## UPF3B, UPF3B regulator of nonsense mediated mRNA decay, Sus scrofa

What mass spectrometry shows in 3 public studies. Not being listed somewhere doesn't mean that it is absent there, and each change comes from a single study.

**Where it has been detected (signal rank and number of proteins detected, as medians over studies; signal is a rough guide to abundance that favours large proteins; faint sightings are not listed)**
- pancreatic ductal organoids [#4300 of 8300 (1 study)]
- pituitary gland [#3800 of 6400 (1 study)]
- pancreas [#4200 of 6900 (1 study)]